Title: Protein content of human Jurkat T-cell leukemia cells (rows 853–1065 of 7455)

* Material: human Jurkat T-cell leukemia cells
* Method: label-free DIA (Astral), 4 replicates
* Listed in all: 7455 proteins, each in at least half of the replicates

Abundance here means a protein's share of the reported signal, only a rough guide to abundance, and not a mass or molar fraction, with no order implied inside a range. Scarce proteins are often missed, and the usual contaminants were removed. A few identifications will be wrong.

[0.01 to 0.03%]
gene	accession
ABCF2	Q9UG63
ACADM	P11310
ACO2	Q99798
ACOT13	Q9NPJ3
AIMP1	Q12904
AIP	O00170
ALDH9A1	P49189
ALDOC	P09972
AP1B1/AP2B1	Q10567
AP1G1	O43747
AP1M1	Q9BXS5
API5	Q9BZZ5
APMAP	Q9HDC9
ARGLU1	Q9NWB6
ARHGAP1	Q07960
ARHGEF1	Q92888
ARL6IP5	O75915
ARPC3	O15145
ASF1A	Q9Y294
ATAD3A	Q9NVI7
ATP1A1	P05023
ATP1B3	P54709
ATP6V1B2	P21281
B2M	P61769
BCLAF1	Q9NYF8
BID	P55957
BLVRA	P53004
BRI3BP	Q8WY22
CAB39	Q9Y376
CALM1/CALM2/CALM3	P0DP23
CARS1	P49589
CASP3	P42574
CAT	P04040
CBFB	Q13951
CCDC12	Q8WUD4
CELF1	Q92879
CHD4	Q14839
CHMP6	Q96FZ7
CIRBP	Q14011
CKAP5	Q14008
CLIC4	Q9Y696
CMAS	Q8NFW8
CMPK1	P30085
CNBP	P62633
CNN2	Q99439
COPG1	Q9Y678
COPS4	Q9BT78
CPNE1	Q99829
CSK	P41240
CSNK2A2	P19784
CUL3	Q13618
CWF19L1	Q69YN2
CYB5R3	P00387
CYCS	P99999
DDX19A/DDX19B	Q9NUU7
DDX46	Q7L014
DDX47	Q9H0S4
DHX35	Q9H5Z1
DLAT	P10515
DNAJC7	Q99615
DNPEP	Q9ULA0
DPP3	Q9NY33
DYNC1I2	Q13409
DYNC1LI1	Q9Y6G9
DYNLL2/DYNLL1	Q96FJ2
EBNA1BP2	Q99848
EDC4	Q6P2E9
EIF3M	Q7L2H7
ERH	P84090
ETFA	P13804
FAF1	Q9UNN5
FAM162A	Q96A26
FANCI	Q9NVI1
FDFT1	P37268
FNBP1	Q96RU3
FYB1	O15117
GALK1	P51570
GAR1	Q9NY12
GATD3	P0DPI2
GET3	O43681
GFUS	Q13630
GMFG	O60234
GMPS	P49915
GNAI2	P04899
GNB1	P62873
GORASP2	Q9H8Y8
GRB2	P62993
GRSF1	Q12849
GSTO1	P78417
H1-3	P16402
H1-4	P10412
H2BC1/H2BK1/H2BC26/…	Q96A08
HACD2	Q6Y1H2
HCFC1	P51610
HEATR1	Q9H583
HM13	Q8TCT9
HNRNPUL2	Q1KMD3
HSP90AB4P	Q58FF6
HYOU1	Q9Y4L1
IPO4	Q8TEX9
KPNA3	O00505
LCK	P06239
LEF1	Q9UJU2
LIG1	P18858
LMAN2	Q12907
LUC7L2	Q9Y383
MAD2L1	Q13257
MAGT1	Q9H0U3
MAP2K2	P36507
MAPK1	P28482
MCTS1/MCTS2	Q9ULC4
METTL1	Q9UBP6
MKI67	P46013
MOB1A/MOB1B	Q9H8S9
MSN	P26038
MTDH	Q86UE4
MTHFD1L	Q6UB35
MTREX	P42285
MYG1	Q9HB07
NCBP1	Q09161
NGDN	Q8NEJ9
NMT1	P30419
NNT	Q13423
NOP16	Q9Y3C1
NOP2	P46087
NSF	P46459
NUDT5	Q9UKK9
NUMA1	Q14980
NUP107	P57740
NUP210	Q8TEM1
NUP50	Q9UKX7
OAT	P04181
OXSR1	O95747
PDCD10	Q9BUL8
PDCD6	O75340
PDHB	P11177
PITPNA	Q00169
PLPBP	O94903
PMVK	Q15126
PPA2	Q9H2U2
PPP6C	O00743
PRKAR1A	P10644
PRPF40A	O75400
PSMD12	O00232
PSMD4	P55036
PSPC1	Q8WXF1
PSPH	P78330
PTPA	Q15257
PYCR2	Q96C36
RAB2A	P61019
RAB33B	Q9H082
RAB5C	P51148
RAD23A	P54725
RANBP6	O60518
RAP1GDS1	P52306
RBBP4	Q09028
RBM25	P49756
RNASEH2B	Q5TBB1
ROCK1	Q13464
RPA3	P35244
RPF2	Q9H7B2
RPL7L1	Q6DKI1
RPS26	P62854
RTRAF	Q9Y224
SAE1	Q9UBE0
SAFB	Q15424
SCAMP3	O14828
SEC63	Q9UGP8
SEPTIN1	Q8WYJ6
SF1	Q15637
SFSWAP	Q12872
SH3BGRL	O75368
SLC25A1	P53007
SLC7A1	P30825
SMARCA5	O60264
SMS	P52788
SMU1	Q2TAY7
SRP54	P61011
SRP72	O76094
SRPRB	Q9Y5M8
SRSF4	Q08170
SSR4	P51571
STIM1	Q13586
STRN3	Q13033
STT3A	P46977
SUCLA2	Q9P2R7
THYN1	Q9P016
TICAM2/TMED7	Q86XR7
TMEM33	P57088
TOMM70	O94826
TPM1	P09493
TPPP	O94811
TPR	P12270
TRAPPC3	O43617
TRIP13	Q15645
TRIR	Q9BQ61
TXNL1	O43396
U2SURP	O15042
UAP1	Q16222
UBE2M	P61081
UBE2S	Q16763
UBL5	Q9BZL1
UBTF	P17480
UCHL5	Q9Y5K5
UFC1	Q9Y3C8
UNC13D	Q70J99
USP5	P45974
VAPB	O95292
VAV1	P15498
WBP11	Q9Y2W2
WDR11	Q9BZH6
XPNPEP1	Q9NQW7
XRN2	Q9H0D6